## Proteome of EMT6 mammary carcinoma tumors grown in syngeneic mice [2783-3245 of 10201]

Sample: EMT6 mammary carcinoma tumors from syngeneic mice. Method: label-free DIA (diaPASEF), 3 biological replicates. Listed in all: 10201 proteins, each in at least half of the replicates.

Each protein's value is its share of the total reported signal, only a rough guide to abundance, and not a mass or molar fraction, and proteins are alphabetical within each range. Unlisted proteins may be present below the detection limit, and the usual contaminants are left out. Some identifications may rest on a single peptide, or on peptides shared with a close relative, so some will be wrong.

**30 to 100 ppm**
gene,protein_name
Abcb6,ATP-binding cassette sub-family B member 6
Abhd14b,Putative protein-lysine deacylase ABHD14B
Acad8,"Isobutyryl-CoA dehydrogenase, mitochondrial"
Acap2,"Arf-GAP with coiled-coil, ANK repeat and PH domain-containing protein 2"
Acot8,Acyl-coenzyme A thioesterase 8
Acox3,Peroxisomal acyl-coenzyme A oxidase 3
Acp5,Tartrate-resistant acid phosphatase type 5
Actr1b,Beta-centractin
Acy1,Aminoacylase-1
Adgre1,Adhesion G protein-coupled receptor E1
Adss1,Adenylosuccinate synthetase isozyme 1
Ago1,Protein argonaute-1
Ahctf1,Protein ELYS
Aif1l,Allograft inflammatory factor 1-like
Akr1b7,Aldo-keto reductase family 1 member B7
Alg10b,"Dol-P-Glc:Glc(2)Man(9)GlcNAc(2)-PP-Dol alpha-1,2-glucosyltransferase"
Alg8,"Dolichyl pyrophosphate Glc1Man9GlcNAc2 alpha-1,3-glucosyltransferase"
Alg9,"Alpha-1,2-mannosyltransferase ALG9"
Ankrd17,Ankyrin repeat domain-containing protein 17
Antxr2,Anthrax toxin receptor 2
Appl1,DCC-interacting protein 13-alpha
Arap1,"Arf-GAP with Rho-GAP domain, ANK repeat and PH domain-containing protein 1"
Arhgef6,Rho guanine nucleotide exchange factor 6
Arih1,E3 ubiquitin-protein ligase ARIH1
Arl2,ADP-ribosylation factor-like protein 2
Atp2b4,Plasma membrane calcium-transporting ATPase 4
Atp6ap1,V-type proton ATPase subunit S1
Atp6v0a1,V-type proton ATPase 116 kDa subunit a 1
Atp6v1b1,"V-type proton ATPase subunit B, kidney isoform"
Atp6v1e2,V-type proton ATPase subunit E 2
Atp7a,Copper-transporting ATPase 1
Auh,"Methylglutaconyl-CoA hydratase, mitochondrial"
Aup1,Lipid droplet-regulating VLDL assembly factor AUP1
B4galt1,"Beta-1,4-galactosyltransferase 1"
Bckdha,"2-oxoisovalerate dehydrogenase subunit alpha, mitochondrial"
Bcl2l13,Bcl-2-like protein 13
Bicd2,Protein bicaudal D homolog 2
Bpgm,Bisphosphoglycerate mutase
Bphl,Serine hydrolase BPHL
Bpnt2,"Golgi-resident adenosine 3',5'-bisphosphate 3'-phosphatase"
C1qa,Complement C1q subcomponent subunit A
C1ra,Complement C1r-A subcomponent
C1s1,Complement C1s-1 subcomponent
C5ar1,C5a anaphylatoxin chemotactic receptor 1
C8b,Complement component C8 beta chain
C8g,Complement component C8 gamma chain
Camk1d,Calcium/calmodulin-dependent protein kinase type 1D
Cand2,Cullin-associated NEDD8-dissociated protein 2
Cbr3,Carbonyl reductase [NADPH] 3
Cbx1,Chromobox protein homolog 1
Ccdc124,Coiled-coil domain-containing protein 124
Ccdc127,Coiled-coil domain-containing protein 127
Ccdc88a,Girdin
Cd151,CD151 antigen
Cd2bp2,CD2 antigen cytoplasmic tail-binding protein 2
Cd93,Complement component C1q receptor
Cdc40,Pre-mRNA-processing factor 17
Cdc42bpb,Serine/threonine-protein kinase MRCK beta
Cdh13,Cadherin-13
Cds2,Phosphatidate cytidylyltransferase 2
Cep170,Centrosomal protein of 170 kDa
Cert1,Ceramide transfer protein
Cfap20,Cilia- and flagella-associated protein 20
Cfdp1,Craniofacial development protein 1
Chchd2,Coiled-coil-helix-coiled-coil-helix domain-containing protein 2
Chlsn,Cholesin
Chmp3,Charged multivesicular body protein 3
Chordc1,Cysteine and histidine-rich domain-containing protein 1
Ciao1,Probable cytosolic iron-sulfur protein assembly protein CIAO1
Clcc1,Chloride channel CLIC-like protein 1
Clip1,CAP-Gly domain-containing linker protein 1
Clns1a,Methylosome subunit pICln
Clpb,Mitochondrial disaggregase
Cluh,Clustered mitochondria protein homolog
Cmas,N-acylneuraminate cytidylyltransferase
Commd10,COMM domain-containing protein 10
Commd2,COMM domain-containing protein 2
Commd3,COMM domain-containing protein 3
Coq9,"Ubiquinone biosynthesis protein COQ9, mitochondrial"
Cpd,Carboxypeptidase D
Cpn2,Carboxypeptidase N subunit 2
Cpsf7,Cleavage and polyadenylation specificity factor subunit 7
Cpxm2,Inactive carboxypeptidase-like protein X2
Crebbp,Histone lysine acetyltransferase CREBBP
Crip1,Cysteine-rich protein 1
Crk,Adapter molecule crk
Crlf3,Cytokine receptor-like factor 3
Csnk1d,Casein kinase I isoform delta
Csnk2a2,Casein kinase II subunit alpha'
Ctdp1,RNA polymerase II subunit A C-terminal domain phosphatase
Ctsl,Procathepsin L
Cttnbp2nl,CTTNBP2 N-terminal-like protein
Cyth1,Cytohesin-1
Dcaf7,DDB1- and CUL4-associated factor 7
Dcaf8,DDB1- and CUL4-associated factor 8
Dclk1,Serine/threonine-protein kinase DCLK1
Dcun1d1,DCN1-like protein 1
Ddx50,ATP-dependent RNA helicase DDX50
Ddx56,Probable ATP-dependent RNA helicase DDX56
Def6,Differentially expressed in FDCP 6
Dennd10,DENN domain-containing protein 10
Dguok,"Deoxyguanosine kinase, mitochondrial"
Dhcr24,Delta(24)-sterol reductase
Dhrs4,Dehydrogenase/reductase SDR family member 4
Dis3l2,DIS3-like exonuclease 2
Dnajb6,DnaJ homolog subfamily B member 6
Dnajc5,DnaJ homolog subfamily C member 5
Dnase1l1,Deoxyribonuclease-1-like 1
Dock10,Dedicator of cytokinesis protein 10
Dock2,Dedicator of cytokinesis protein 2
Dock9,Dedicator of cytokinesis protein 9
Dpp7,Dipeptidyl peptidase 2
Dr1,Protein Dr1
Efemp1,EGF-containing fibulin-like extracellular matrix protein 1
Efhd1,EF-hand domain-containing protein D1
Efl1,Elongation factor-like GTPase 1
Egln1,Egl nine homolog 1
Eif2b1,Translation initiation factor eIF2B subunit alpha
Eif2b2,Translation initiation factor eIF2B subunit beta
Eif4g3,Eukaryotic translation initiation factor 4 gamma 3
Elp1,Elongator complex protein 1
Emilin2,EMILIN-2
Eml1,Echinoderm microtubule-associated protein-like 1
Epb42,Protein 4.2
Erbin,Erbin
Erc1,ELKS/Rab6-interacting/CAST family member 1
Exo1,Exonuclease 1
Exosc1,Exosome complex component CSL4
Exosc4,Exosome complex component RRP41
Ext2,Exostosin-2
Eya3,Protein phosphatase EYA3
F3,Tissue factor
Fabp5,Fatty acid-binding protein 5
Fam20b,Glycosaminoglycan xylosylkinase
Fam210a,Protein FAM210A
Fam91a1,Protein FAM91A1
Fbln5,Fibulin-5
Fcho2,F-BAR domain only protein 2
Fitm2,Acyl-coenzyme A diphosphatase FITM2
Fmnl1,Formin-like protein 1
Fnbp1,Formin-binding protein 1
Fnbp4,Formin-binding protein 4
Fndc3a,Fibronectin type-III domain-containing protein 3A
Fnta,Protein farnesyltransferase/geranylgeranyltransferase type-1 subunit alpha
Fntb,Protein farnesyltransferase subunit beta
Foxk1,Forkhead box protein K1
Fzd7,Frizzled-7
Gabarapl2,Gamma-aminobutyric acid receptor-associated protein-like 2
Gak,Cyclin-G-associated kinase
Galk2,N-acetylgalactosamine kinase
Gapdhs,"Glyceraldehyde-3-phosphate dehydrogenase, testis-specific"
Gcat,"2-amino-3-ketobutyrate coenzyme A ligase, mitochondrial"
Gcdh,"Glutaryl-CoA dehydrogenase, mitochondrial"
Gclc,Glutamate--cysteine ligase catalytic subunit
Gfpt2,Glutamine--fructose-6-phosphate aminotransferase [isomerizing] 2
Gga1,ADP-ribosylation factor-binding protein GGA1
Glyr1,Cytokine-like nuclear factor N-PAC
Gm2a,Ganglioside GM2 activator
Gmfg,Glia maturation factor gamma
Gnpat,Dihydroxyacetone phosphate acyltransferase
Golga2,Golgin subfamily A member 2
Golga5,Golgin subfamily A member 5
Golim4,Golgi integral membrane protein 4
Golph3,Golgi phosphoprotein 3
Gp1bb,Platelet glycoprotein Ib beta chain
Gpd1l,Glycerol-3-phosphate dehydrogenase 1-like protein
Gprc5a,Retinoic acid-induced protein 3
Grcc10,Protein C10
Grk2,Beta-adrenergic receptor kinase 1
Gstt1,Glutathione S-transferase theta-1
Gtf2a1,Transcription initiation factor IIA subunit 1
Gtf2f2,General transcription factor IIF subunit 2
Gyg1,Glycogenin-1
H2-K1,"H-2 class I histocompatibility antigen, K-B alpha chain"
Hacd2,Very-long-chain (3R)-3-hydroxyacyl-CoA dehydratase 2
Hacd3,Very-long-chain (3R)-3-hydroxyacyl-CoA dehydratase 3
Heatr3,HEAT repeat-containing protein 3
Herc4,Probable E3 ubiquitin-protein ligase HERC4
Hgh1,Protein HGH1 homolog
Hira,Protein HIRA
Hook3,Protein Hook homolog 3
Hpf1,Histone PARylation factor 1
Hsbp1,Heat shock factor-binding protein 1
Hyi,Putative hydroxypyruvate isomerase
Ifi30,Gamma-interferon-inducible lysosomal thiol reductase
Igf2bp1,Insulin-like growth factor 2 mRNA-binding protein 1
Igkv6-17,Immunoglobulin kappa chain variable 6-17
Ilkap,Integrin-linked kinase-associated serine/threonine phosphatase 2C
Ints11,Integrator complex subunit 11
Irf3,Interferon regulatory factor 3
Itga6,Integrin alpha-6
Itm2b,Integral membrane protein 2B
Itprip,"Inositol 1,4,5-trisphosphate receptor-interacting protein"
Itsn1,Intersectin-1
Iws1,Protein IWS1 homolog
Jtb,Protein JTB
Junb,Transcription factor JunB
Kif1c,Kinesin-like protein KIF1C
Klc4,Kinesin light chain 4
Klhdc4,Kelch domain-containing protein 4
Lactb,"Serine beta-lactamase-like protein LACTB, mitochondrial"
Lancl1,Glutathione S-transferase LANCL1
Larp4,La-related protein 4
Lbp,Lipopolysaccharide-binding protein
Lin7c,Protein lin-7 homolog C
Lman2l,VIP36-like protein
Lnpk,Endoplasmic reticulum junction formation protein lunapark
Lrch1,Leucine-rich repeat and calponin homology domain-containing protein 1
Lrmda,Leucine-rich melanocyte differentiation-associated protein
Lrrc40,Leucine-rich repeat-containing protein 40
Lrrc57,Leucine-rich repeat-containing protein 57
Ly6g,Lymphocyte antigen 6G
Lypla2,Acyl-protein thioesterase 2
Man1b1,"Endoplasmic reticulum mannosyl-oligosaccharide 1,2-alpha-mannosidase"
Map2k2,Dual specificity mitogen-activated protein kinase kinase 2
Map4k4,Mitogen-activated protein kinase kinase kinase kinase 4
Map7d1,MAP7 domain-containing protein 1
Mapk10,Mitogen-activated protein kinase 10
Marcks,Myristoylated alanine-rich C-kinase substrate
Marcksl1,MARCKS-related protein
Mavs,Mitochondrial antiviral-signaling protein
Mbl2,Mannose-binding protein C
Mccc2,"Methylcrotonoyl-CoA carboxylase beta chain, mitochondrial"
Mcts1,Malignant T-cell-amplified sequence 1
Mdp1,Magnesium-dependent phosphatase 1
Mettl1,tRNA (guanine-N(7)-)-methyltransferase
Mfn1,Mitofusin-1
Mgst3,"Glutathione S-transferase 3, mitochondrial"
Mrpl22,Large ribosomal subunit protein uL22m
Mrpl35,Large ribosomal subunit protein bL35m
Mrpl41,Large ribosomal subunit protein mL41
Mrpl43,Large ribosomal subunit protein mL43
Mrpl46,Large ribosomal subunit protein mL46
Mrpl47,Large ribosomal subunit protein uL29m
Mrpl50,Large ribosomal subunit protein mL50
Mrpl9,Large ribosomal subunit protein bL9m
Mrps15,Small ribosomal subunit protein uS15m
Mrps22,Small ribosomal subunit protein mS22
Mrps23,Small ribosomal subunit protein mS23
Msh6,DNA mismatch repair protein Msh6
Msrb3,"Methionine-R-sulfoxide reductase B3, mitochondrial"
Mtor,Serine/threonine-protein kinase mTOR
Myh4,Myosin-4
Myo18a,Unconventional myosin-XVIIIa
Myo1f,Unconventional myosin-If
Myo1g,Unconventional myosin-Ig
Myo5b,Unconventional myosin-Vb
Myo9a,Unconventional myosin-IXa
Myo9b,Unconventional myosin-IXb
Naa25,"N-alpha-acetyltransferase 25, NatB auxiliary subunit"
Nagk,N-acetyl-D-glucosamine kinase
Ncapd2,Condensin complex subunit 1
Ncbp1,Nuclear cap-binding protein subunit 1
Nckap1l,Nck-associated protein 1-like
Ndufa5,NADH dehydrogenase [ubiquinone] 1 alpha subcomplex subunit 5
Ndufb1,NADH dehydrogenase [ubiquinone] 1 beta subcomplex subunit 1
Ndufs6,"NADH dehydrogenase [ubiquinone] iron-sulfur protein 6, mitochondrial"
Nek9,Serine/threonine-protein kinase Nek9
Nelfb,Negative elongation factor B
Nenf,Neudesin
Nfkb2,Nuclear factor NF-kappa-B p100 subunit
Nob1,RNA-binding protein NOB1
Noc2l,Nucleolar complex protein 2 homolog
Nol6,Nucleolar protein 6
Nop10,H/ACA ribonucleoprotein complex subunit 3
Notch2,Neurogenic locus notch homolog protein 2
Npl,N-acetylneuraminate lyase
Nrm,Nurim
Nrp1,Neuropilin-1
Nubp1,Cytosolic Fe-S cluster assembly factor NUBP1
Nudt16l1,Tudor-interacting repair regulator protein
Nudt3,Diphosphoinositol polyphosphate phosphohydrolase 1
Nup188,Nucleoporin NUP188
Nup58,Nucleoporin p58/p45
Nutf2,Nuclear transport factor 2
Ogfod3,2-oxoglutarate and iron-dependent oxygenase domain-containing protein 3
Orm2,Alpha-1-acid glycoprotein 2
Osbpl11,Oxysterol-binding protein-related protein 11
Osbpl8,Oxysterol-binding protein-related protein 8
Oxr1,Oxidation resistance protein 1
Pacs1,Phosphofurin acidic cluster sorting protein 1
Padi3,Protein-arginine deiminase type-3
Paf1,RNA polymerase II-associated factor 1 homolog
Pam16,Mitochondrial import inner membrane translocase subunit TIM16
Papola,Poly(A) polymerase alpha
Parp4,Protein mono-ADP-ribosyltransferase PARP4
Parvb,Beta-parvin
Pbrm1,Protein polybromo-1
Pcm1,Pericentriolar material 1 protein
Pdpn,Podoplanin
Pdzd8,PDZ domain-containing protein 8
Pea15,Astrocytic phosphoprotein PEA-15
Pex11b,Peroxisomal membrane protein 11B
Pex14,Peroxisomal membrane protein PEX14
Pggt1b,Geranylgeranyl transferase type-1 subunit beta
Pgm3,Phosphoacetylglucosamine mutase
Phc2,Polyhomeotic-like protein 2
Pin4,Peptidyl-prolyl cis-trans isomerase NIMA-interacting 4
Pip4k2c,Phosphatidylinositol 5-phosphate 4-kinase type-2 gamma
Pkn1,Serine/threonine-protein kinase N1
Plcb3,"1-phosphatidylinositol 4,5-bisphosphate phosphodiesterase beta-3"
Plcd1,"1-phosphatidylinositol 4,5-bisphosphate phosphodiesterase delta-1"
Plekha2,Pleckstrin homology domain-containing family A member 2
Plpbp,Pyridoxal phosphate homeostasis protein
Plvap,Plasmalemma vesicle-associated protein
Plxna1,Plexin-A1
Pnpla5,Patatin-like phospholipase domain-containing protein 5
Poglut3,Protein O-glucosyltransferase 3
Polr2d,DNA-directed RNA polymerase II subunit RPB4
Polr2e,"DNA-directed RNA polymerases I, II, and III subunit RPABC1"
Polr2i,DNA-directed RNA polymerase II subunit RPB9
Ppip5k2,Inositol hexakisphosphate and diphosphoinositol-pentakisphosphate kinase 2
Ppp1r21,Protein phosphatase 1 regulatory subunit 21
Ppp1r9b,Neurabin-2
Ppp4r1,Serine/threonine-protein phosphatase 4 regulatory subunit 1
Ppp6r3,Serine/threonine-protein phosphatase 6 regulatory subunit 3
Prcp,Lysosomal Pro-X carboxypeptidase
Prkra,Interferon-inducible double-stranded RNA-dependent protein kinase activator A
Prpf3,U4/U6 small nuclear ribonucleoprotein Prp3
Prpf38b,Pre-mRNA-splicing factor 38B
Prpsap1,Phosphoribosyl pyrophosphate synthase-associated protein 1
Prrx2,Paired mesoderm homeobox protein 2
Psip1,PC4 and SFRS1-interacting protein
Psmg1,Proteasome assembly chaperone 1
Pstpip1,Proline-serine-threonine phosphatase-interacting protein 1
Ptgr1,Prostaglandin reductase 1
Ptpn12,Tyrosine-protein phosphatase non-receptor type 12
Ptpn23,Tyrosine-protein phosphatase non-receptor type 23
Pus7,Pseudouridylate synthase 7 homolog
Pwp2,Periodic tryptophan protein 2 homolog
Pxn,Paxillin
Rab11fip5,Rab11 family-interacting protein 5
Rab24,Ras-related protein Rab-24
Rab27a,Ras-related protein Rab-27A
Rab35,Ras-related protein Rab-35
Rab3gap1,Rab3 GTPase-activating protein catalytic subunit
Rab3gap2,Rab3 GTPase-activating protein non-catalytic subunit
Rab9b,Ras-related protein Rab-9B
Rabggta,Geranylgeranyl transferase type-2 subunit alpha
Rad50,DNA repair protein RAD50
Ralgapa1,Ral GTPase-activating protein subunit alpha-1
Rassf2,Ras association domain-containing protein 2
Rbm12,RNA-binding protein 12
Rbm17,Splicing factor 45
Rbm22,Pre-mRNA-splicing factor RBM22
Rbm26,RNA-binding protein 26
Rbm28,RNA-binding protein 28
Rbms2,"RNA-binding motif, single-stranded-interacting protein 2"
Rbx1,E3 ubiquitin-protein ligase RBX1
Reps1,RalBP1-associated Eps domain-containing protein 1
Retnlg,Resistin-like gamma
Rexo2,"Oligoribonuclease, mitochondrial"
Rhbdl2,Rhomboid-related protein 2
Rhot2,Mitochondrial Rho GTPase 2
Ric1,Guanine nucleotide exchange factor subunit RIC1
Ric8a,Chaperone Ric-8A
Rnase4,Ribonuclease 4
Rnf114,E3 ubiquitin-protein ligase RNF114
Romo1,Reactive oxygen species modulator 1
Rpa3,Replication protein A 14 kDa subunit
Rraga,Ras-related GTP-binding protein A
Sart1,U4/U6.U5 tri-snRNP-associated protein 1
Scamp1,Secretory carrier-associated membrane protein 1
Scamp4,Secretory carrier-associated membrane protein 4
Scarb1,Scavenger receptor class B member 1
Scd2,Stearoyl-CoA desaturase 2
Sdcbp,Syntenin-1
Sdf2,Stromal cell-derived factor 2
Sec11c,Signal peptidase complex catalytic subunit SEC11C
Selenos,Selenoprotein S
Septin10,Septin-10
Serinc1,Serine incorporator 1
Setd3,Actin-histidine N-methyltransferase
Sfn,14-3-3 protein sigma
Sfr1,Swi5-dependent recombination DNA repair protein 1 homolog
Sfxn2,Sideroflexin-2
Sh3pxd2b,SH3 and PX domain-containing protein 2B
Sipa1,Signal-induced proliferation-associated protein 1
Slc12a9,Solute carrier family 12 member 9
Slc22a16,Solute carrier family 22 member 16
Slc27a3,Long-chain fatty acid transport protein 3
Slc6a9,Sodium- and chloride-dependent glycine transporter 1
Slco2a1,Solute carrier organic anion transporter family member 2A1
Slirp,"SRA stem-loop-interacting RNA-binding protein, mitochondrial"
Smad2,Mothers against decapentaplegic homolog 2
Smarce1,SWI/SNF-related matrix-associated actin-dependent regulator of chromatin subfamily E member 1
Snapin,SNARE-associated protein Snapin
Snx7,Sorting nexin-7
Soat1,Sterol O-acyltransferase 1
Sp110,Sp110 nuclear body protein
Sphk1,Sphingosine kinase 1
Src,Proto-oncogene tyrosine-protein kinase Src
Srp14,Signal recognition particle 14 kDa protein
Ssna1,Microtubule nucleation factor SSNA1
Ssu72,RNA polymerase II subunit A C-terminal domain phosphatase SSU72
Stat5b,Signal transducer and activator of transcription 5B
Stau1,Double-stranded RNA-binding protein Staufen homolog 1
Strn4,Striatin-4
Stx5,Syntaxin-5
Supt6h,Transcription elongation factor SPT6
Swi5,DNA repair protein SWI5 homolog
Tars2,"Threonine--tRNA ligase, mitochondrial"
Thbs2,Thrombospondin-2
Thbs3,Thrombospondin-3
Thoc6,THO complex subunit 6 homolog
Thumpd1,THUMP domain-containing protein 1
Thumpd3,tRNA (guanine(6)-N(2))-methyltransferase THUMP3
Timm13,Mitochondrial import inner membrane translocase subunit Tim13
Timm17b,Mitochondrial import inner membrane translocase subunit Tim17-B
Timm22,Mitochondrial import inner membrane translocase subunit Tim22
Timm8b,Mitochondrial import inner membrane translocase subunit Tim8 B
Tln2,Talin-2
Tmem11,"Transmembrane protein 11, mitochondrial"
Tmem160,Transmembrane protein 160
Tmem97,Sigma intracellular receptor 2
Tpbg,Trophoblast glycoprotein
Trappc4,Trafficking protein particle complex subunit 4
Trappc5,Trafficking protein particle complex subunit 5
Trim16,Tripartite motif-containing protein 16
Trim47,E3 ubiquitin-protein ligase TRIM47
Trmt11,tRNA (guanine(10)-N(2))-methyltransferase TRMT11
Tsr1,Pre-rRNA-processing protein TSR1 homolog
Tubg1,Tubulin gamma-1 chain
Txndc9,Thioredoxin domain-containing protein 9
Txnrd2,"Thioredoxin reductase 2, mitochondrial"
Tyms,Thymidylate synthase
Ubac1,Ubiquitin-associated domain-containing protein 1
Ubap2l,Ubiquitin-associated protein 2-like
Ube2e1,Ubiquitin-conjugating enzyme E2 E1
Ubfd1,Ubiquitin domain-containing protein UBFD1
Ubtf,Nucleolar transcription factor 1
Ubxn4,UBX domain-containing protein 4
Urod,Uroporphyrinogen decarboxylase
Usp10,Ubiquitin carboxyl-terminal hydrolase 10
Usp19,Ubiquitin carboxyl-terminal hydrolase 19
Usp24,Ubiquitin carboxyl-terminal hydrolase 24
Utp15,U3 small nucleolar RNA-associated protein 15 homolog
Utp20,Small subunit processome component 20 homolog
Utp6,U3 small nucleolar RNA-associated protein 6 homolog
Vac14,Protein VAC14 homolog
Vamp7,Vesicle-associated membrane protein 7
Vmp1,Vacuole membrane protein 1
Vps11,Vacuolar protein sorting-associated protein 11 homolog
Vps13c,Intermembrane lipid transfer protein VPS13C
Vps28,Vacuolar protein sorting-associated protein 28 homolog
Vps33a,Vacuolar protein sorting-associated protein 33A
Vps36,Vacuolar protein-sorting-associated protein 36
Washc4,WASH complex subunit 4
Wdr11,WD repeat-containing protein 11
Wdr12,Ribosome biogenesis protein WDR12
Wdr3,WD repeat-containing protein 3
Wdr46,WD repeat-containing protein 46
Wdr6,tRNA (34-2'-O)-methyltransferase regulator WDR6
Wdr74,WD repeat-containing protein 74
Wipi1,WD repeat domain phosphoinositide-interacting protein 1
Wwp1,NEDD4-like E3 ubiquitin-protein ligase WWP1
Xpo7,Exportin-7
Xpot,Exportin-T
Xrcc6,X-ray repair cross-complementing protein 6
Zbp1,Z-DNA-binding protein 1
Zc3hc1,Zinc finger C3HC-type protein 1
Zfr,Zinc finger RNA-binding protein
Zw10,Centromere/kinetochore protein zw10 homolog